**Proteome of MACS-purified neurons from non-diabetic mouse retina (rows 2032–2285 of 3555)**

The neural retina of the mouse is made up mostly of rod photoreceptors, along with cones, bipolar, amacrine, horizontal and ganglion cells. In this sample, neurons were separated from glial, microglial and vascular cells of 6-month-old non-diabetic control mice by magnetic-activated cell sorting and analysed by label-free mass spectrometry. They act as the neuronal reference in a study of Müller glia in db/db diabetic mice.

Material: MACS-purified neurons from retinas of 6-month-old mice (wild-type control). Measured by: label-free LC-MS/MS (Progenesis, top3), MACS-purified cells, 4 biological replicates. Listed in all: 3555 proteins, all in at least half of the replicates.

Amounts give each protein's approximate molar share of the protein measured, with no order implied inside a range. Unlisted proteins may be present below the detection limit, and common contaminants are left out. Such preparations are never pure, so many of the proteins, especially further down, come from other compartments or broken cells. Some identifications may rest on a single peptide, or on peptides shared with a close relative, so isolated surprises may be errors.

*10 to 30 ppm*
gene name	description	matched species
2010107G23RIK		
2810408M09RIK		
4932438A13RIK		
9430016H08RIK		
ABCA5		
ABCB6		
ACAA2		
ACAT2		
ACOT2		
ADPRHL2	Adprhl2	
AGL		
AGTRAP	Agtrap	
AHCYL2	Ahcyl2	
AIMP1		
AIMP2		
AK4		
ALCAM	Alcam	
APPL1		
ARFIP2	Arfip2	
ARFRP1	Arfrp1	
ARHGEF9	Arhgef9	
ARL8B		
ATP13A1		
ATP2C1		
ATP5S		
ATPAF2	Atpaf2	
AVL9		
B9D1		
B9D2		
BIN1		
BMI1		
CACNA2D2	Cacna2d2	
CAP2		
CAR5B		
CASD1		
CAV1		
Ccdc127	CC127 protein	Chionis minor
CDC42BPB		
CDKN2AIP		
CHKB		
CHMP2A		
CISD3		
CLCC1		
CLINT1	Clint1	
CLYBL	Clybl	
COQ9		
CORO2B		
COX7A2L		
CPE		
CPNE6		
CPSF6		
CPSF7		
CSAD		
CSPG5		
CWF19L1		
CYFIP1	Cyfip1	
CYP24A1		
CYTH1		
DAK		
DBR1		
DGAT1		
DHX16		
DHX36		
DNAJB12	Dnajb12	
DNAJC17	Dnajc17	
DPM3		
DSCR3		
DST		
EIF4G3		
EIF5		
EIF5B		
EIF6		
ELAC2		
EMC2		
EMC4		
EMC6		
ENDOG	Endog	
ENTPD5	Entpd5	
EXOC3		
EXOSC9	Exosc9	
FAM170B	Family with sequence similarity 170 member B	Gopherus evgoodei
FAM49A		
FAT2		
FBL		
FBXL20		
FBXO2		
FIBP		
FOXA1		
FYN		
GABRA1	Gabra1	
GBA2		
GCLM		
GM5114		
GNAI3		
GNG5		
GOLT1B		
GPM6B		
GRIA2		
GRM1		
GRM2		
GUF1		
GYG		
H2AFY2		
HDAC11		
HDHD2		
HERC4		
HINT2		
HNRNPDL	Hnrnpdl	
HNRNPUL1	Hnrnpul1	
HSPA13		
ILKAP	Ilkap	
INPP5K		
IPO9		
IQSEC3	Iqsec3	
JAGN1		
JUP		
KAT6B		
KLC1		
KRIT1		
KTN1		
LEPROTL1	Leprotl1	
LLGL1		
LLGL2		
LPGAT1	Lpgat1	
LY6H		
LYPLA2	Lypla2	
MAL2		
MAN2A2		
MAPK9		
METTL16	Mettl16	
MINK1		
MMP19		
MRPS27		
MRS2		
MTTP		
NAGA		
NARS2		
NCDN		
NDRG4		
NDUFAF3	Ndufaf3	
NDUFS4	Ndufs4	
NEDD1		
NIF3L1		
NISCH	Nisch	
NLN		
NRM		
NSUN2		
NT5C2		
NUCB2		
NUP210		
OCIAD1	Ociad1	
OPCML	Opcml	
OSCP1		
OSTC		
PAQR4		
PARL		
PARS2		
PCCB		
PCIF1		
PCYOX1L	Pcyox1l	
PDCD4		
PDCL		
PDS5A		
PDXDC1	Pdxdc1	
PEA15A		
PIGS		
PIGT		
PLCB1		
PLXNA1	Plxna1	
PNPT1		
PPIH		
PPM1L		
PRKAG1	Prkag1	
PRODH	Prodh	
PROSC	Prosc	
PSMC5		
PSMC6		
PSMD4		
PSPH		
PTGR2		
PUS7L		
PYCR2		
PYCRL	Pycrl	
QARS		
RALB		
RAP1GAP2		
RBM39		
RBM8A		
RBX1		
RCN2		
RNF17		
ROCK2		
RORB		
RPL29		
RPS6KA5		
RSBN1L		
S100A1		
SAMHD1	Samhd1	
SEC63		
SEH1L		
SLC14A1		
SLC18A3		
SLC25A31		
SLC37A4		
SLC38A1		
SMARCC2	Smarcc2	
SMCHD1	Smchd1	
SMDT1		
SNRPB2	Snrpb2	
SNX12		
SORCS2	Sorcs2	
SORD		
SPCS1		
SRC		
SRSF2		
STK38L		
STRN3		
STX16		
SVOP		
SYT7		
TAMM41		
TAOK1		
TCEB2		
TCERG1	Tcerg1	
TECPR1	Tecpr1	
THOC5		
TJP1		
TMEM231	Transmembrane protein 231	Ailuropoda melanoleuca
TMEM260	Transmembrane protein 260	Echinops telfairi
TMTC2		
TNPO3		
TOLLIP	Tollip	
TOM1L2		
TPMT		
TPPP		
TPRGL	Tprgl	
TRAPPC5	Trappc5	
TST		
TTLL12		
UBE3A		
USP37		
VAC14		
VKORC1	Vkorc1	
VMA21		
VPS13C		
VPS13D		
VTA1		
VWA8		
WARS2		
WBP2		
WDR54		
WDR77		
XPO5		
XXYLT1	Xxylt1	